# Alg8, Dolichyl pyrophosphate Glc1Man9GlcNAc2 alpha-1,3-glucosyltransferase in Mus musculus

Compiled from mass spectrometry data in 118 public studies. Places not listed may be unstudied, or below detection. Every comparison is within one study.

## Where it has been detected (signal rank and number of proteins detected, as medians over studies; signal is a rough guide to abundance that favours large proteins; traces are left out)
  lung neutrophils	no. 630 of 4200 (1 study)
  RAW264.7 cells	no. 1200 of 5100 (2 studies, 1000 to 1300)
  γδT17 cells	no. 1800 of 6100 (1 study)
  ovary	no. 2100 of 7900 (1 study)
  thymus	no. 2100 of 7900 (2 studies, 1200 to 3100)
  tenocytes	no. 2000 of 6200 (1 study)
  Paneth cells	no. 1800 of 4600 (1 study)
  Neuro-2a cells	no. 2300 of 7200 (2 studies, 1800 to 2800)
  CD4+ T cells	no. 2300 of 7400 (3 studies, 1900 to 4800)
  pancreatic cancer cells	no. 2400 of 7100 (1 study)
  IMG microglial cells	no. 2500 of 7700 (2 studies, 1200 to 3900)
  Paneth cells (Mus musculus with Salmonella enterica)	no. 2000 of 4600 (1 study)
  colon	no. 3000 of 9400 (2 studies, 2800 to 3300)
  T cells	no. 2700 of 7400 (1 study)
  spleen	no. 2900 of 8300 (3 studies, 1300 to 5100)
  pancreas	no. 2800 of 7400 (2 studies, 2000 to 3600)
  pancreatic islets	no. 2700 of 7200 (2 studies, 2700 to 2800)
  BV-2 cells	no. 2900 of 7100 (2 studies, 2000 to 3700)
  Hepa 1-6 cells	no. 2700 of 6100 (2 studies, 1100 to 4200)
  lung adenocarcinoma cells	no. 2500 of 5500 (1 study)
  intestinal organoids	no. 2500 of 5300 (2 studies, 1900 to 3100)
  splenic red pulp macrophages	no. 2800 of 6400 (1 study)
  MIN6 cells	no. 3200 of 8300 (1 study)
  BMA3.1A7 cells	no. 2600 of 5500 (1 study)
  muscle stem cells	no. 3000 of 6900 (1 study)
  jejunum	no. 3100 of 7600 (2 studies, 2500 to 3800)
  CD8+ T cells	no. 3000 of 7100 (5 studies, 1400 to 4200)
  stomach	no. 3000 of 7100 (1 study)
  hepatoma cells	no. 3400 of 8600 (1 study)
  testis	no. 3200 of 7800 (4 studies, 1800 to 6900)
  round spermatids	no. 2900 of 6100 (2 studies, 2400 to 3300)
  marginal zone B cells	no. 2700 of 4900 (1 study)
  splenic marginal zone B cells	no. 2700 of 4900 (1 study)
  C2C12 cells	no. 3300 of 7200 (1 study)
  ML-1 cells	no. 3300 of 7000 (1 study)
  liver	no. 3400 of 7100 (13 studies, middle half 2900 to 4300)
  embryonic fibroblasts	no. 3500 of 6900 (9 studies, middle half 2400 to 3700)
  cytotoxic T cells	no. 3500 of 6800 (3 studies, 2800 to 3600)
  large intestine	no. 3600 of 7300 (1 study)
  bone marrow-derived macrophages	no. 3400 of 6300 (4 studies, 1900 to 4200)
  immortalized bone marrow-derived macrophages	no. 3500 of 6300 (1 study)
  hepatocytes	no. 3700 of 7100 (2 studies, 2800 to 4700)
  calvaria	no. 3100 of 4600 (1 study)
  cultured microglia	no. 3800 of 7000 (1 study)
  lung	no. 4400 of 9400 (2 studies, 2500 to 6400)
  peritoneal macrophages	no. 3900 of 6800 (1 study)
  Hoxb8 progenitor cells	no. 3300 of 4800 (1 study)
  microglia	no. 3800 of 6500 (6 studies, 1200 to 5200)
  pancreatic epithelial cells	no. 3500 of 5400 (1 study)
  LLC cells	no. 3500 of 5500 (1 study)
  activated B cells	no. 4300 of 7800 (2 studies, 3800 to 4800)
  spinal cord stem cell cultures	no. 4300 of 7700 (1 study)
  cortex	no. 4000 of 6700 (1 study)
  MH22a cells	no. 3900 of 6300 (1 study)
  Th2 cells	no. 4200 of 7200 (2 studies, 3700 to 4700)
  spinal cord macrophages	no. 4500 of 8400 (1 study)
  B cells	no. 4400 of 7500 (1 study)
  MutuDC cells	no. 4000 of 6400 (1 study)
  NIH-3T3 cells	no. 4200 of 6800 (1 study)
  hematopoietic progenitor cells	no. 4200 of 6600 (1 study)
  subcutaneous adipose tissue	no. 4800 of 8700 (1 study)
  posterior presomitic mesoderm	no. 4700 of 7800 (1 study)
  kidney	no. 4700 of 7900 (3 studies, 4500 to 6900)
  colon epithelium (Mus musculus with Citrobacter rodentium)	no. 4200 of 6300 (1 study)
  visceral adipose tissue	no. 5000 of 8700 (1 study)
  cardiac outflow tract	no. 4200 of 6200 (1 study)
  somites	no. 5300 of 7800 (1 study)
  anterior presomitic mesoderm	no. 5300 of 7800 (1 study)
  glomeruli	no. 6200 of 9700 (1 study)

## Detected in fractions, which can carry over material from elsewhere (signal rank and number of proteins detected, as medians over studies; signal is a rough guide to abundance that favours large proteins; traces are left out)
  bone marrow, membranes	no. 1900 of 8500 (1 study)

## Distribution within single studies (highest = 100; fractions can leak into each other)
  fractions of neural stem cells: nucleus 100, whole 86, cytosol 22
  fractions of 4T1 cells: motile vesicles 100, blebbisomes 91, 2800 g pellet 87, large extracellular vesicles 28

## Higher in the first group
  primary B cells from mouse lymph nodes; activated vs naive: 2.6x (n=3)
  CD19+ B cells sorted from lymph nodes of adult C57BL/6 mice; LPS and IL-4 (24 h) vs naive: 2x (n=3)
  B cells purified from lymph nodes of adult C57BL/6 mice; anti-IgM (40 h) vs naive: 1.8x (n=3)
  B cells purified from lymph nodes of adult C57BL/6 mice; anti-IgM + anti-CD40 (40 h) vs naive: 1.9x (n=3)
  B cells purified from lymph nodes of adult C57BL/6 mice; anti-IgM + anti-CD40 + IL-4 (40 h) vs naive: 1.8x (n=3)
  primary CD4+ T cells from mice transduced with an empty vector; CD3/CD28 activation for 24 h vs non-stimulated, empty vector: 1.6x (n=4)
  CD8+ T cells from wild-type mice; CD3/CD28 stimulation for 48 h vs not stimulated, Foxk1 knockout: 1.6x (n=4)
  mouse embryonic fibroblasts and early iPSC colonies during reprogramming with Yamanaka factors; CYLD-deficient vs wild-type, day 3 of reprogramming: quantified only in KO day 3 (n=3)
  mouse EPP2 pancreatic cancer cells with doxycycline-induced Cas9; Elp3 knockout vs control, both with 50 nM rapamycin: 2x (n=5)
  cytoplasmic fraction of livers from 3-month-old C57BL/6 mice; hepatocyte-specific Atg7 knockout vs control: 2.1x
  cytoplasmic fraction of livers from 3-month-old C57BL/6 mice; hepatocyte Atg7 knockout with p62 T352A vs control: 2.1x
  CD11b-positive microglia isolated from cerebrum of mice; APP NL-G-F knock-in vs wild type, 12 months old: 1.6x (n=3)
  pancreas of mice; cerulein-induced acute pancreatitis vs sham: 1.7x (n=6)
  sorted male germ cells from mouse testis; zygotene vs leptotene spermatocytes: 4.5x (n=3)
  sorted male germ cells from mouse testis; early pachytene vs zygotene spermatocytes: 1.6x (n=3)

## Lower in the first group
  splenic CD23+ B cells from mice, purified and stimulated in vitro; TLR9 ligand added vs none, in Rock1 knockout B cells stimulated with anti-IgM and anti-CD40: 1.4x (n=4)
  mouse embryonic fibroblasts and early iPSC colonies during reprogramming with Yamanaka factors; day 3 vs day 0 of reprogramming, CYLD-deficient: 3.1x (n=3)
  liver of C57BL/6J mice; 4 weeks vs 1 week of age: 2.3x (n=10)
  cultured primary mouse mast cells; IL-4 vs untreated: 2.3x (n=4)
  mouse MH22a hepatoma cells; tirapazamine-resistant subline (kept in 5 µM tirapazamine) vs parental line: 1.3x (n=3)
  mouse RAW264.7 macrophage cell line; IFN-γ and LPS (24 h) vs untreated: 3.5x (n=3, technical repeats)

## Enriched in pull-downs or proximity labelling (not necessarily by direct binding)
  streptavidin pull-downs of APEX2-biotinylated proteins from the substantia nigra pars compacta of adult mice with Anxa1-Cre-targeted dopamine neurons; Anxa1-Cre APEX2 pull-down vs Cre-negative control, Lrrk2 G2019S vehicle: quantified only in G2019S vehicle (n=3)

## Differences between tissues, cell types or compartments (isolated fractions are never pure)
  extracellular vesicles from mouse 4T1 breast cancer cells; MoVes vs large EVs: 2.9x higher (n=3)
  Mus musculus; brain capillary fraction vs whole brain lysate: 3.7x higher (n=4)
  mouse neural stem cells; nucleus vs cytosol: 4.4x higher (n=4)